Gallus gallus LOC107050177, CBFD_NFYB_HMF domain-containing protein

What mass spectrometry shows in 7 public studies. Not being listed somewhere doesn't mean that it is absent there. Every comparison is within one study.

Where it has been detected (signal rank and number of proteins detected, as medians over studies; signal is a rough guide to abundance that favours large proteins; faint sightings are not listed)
• chondrogenic micromass culture  #1000 of 5900 (1 study)
• brain  #1600 of 6300 (1 study)
• liver  #1900 of 5300 (1 study)
• bursa of Fabricius (Gallus gallus with Reticuloendotheliosis virus)  #2000 of 5600 (1 study)
• DT40 cells  #2600 of 4100 (1 study)
• midbrain  #3300 of 5800 (1 study)

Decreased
• day 6 vs day 1 of chondrogenic culture, in chondrogenic micromass cultures from chicken embryonic limb bud chondroprogenitor cells: 7x (n=3)

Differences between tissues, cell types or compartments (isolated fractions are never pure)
• migrasomes (collagen) vs cell body, in Gallus gallus embryo cells: 1.6x lower (n=3)
• migrasomes (trypsin) vs cell body, in Gallus gallus embryo cells: 2x lower (n=2)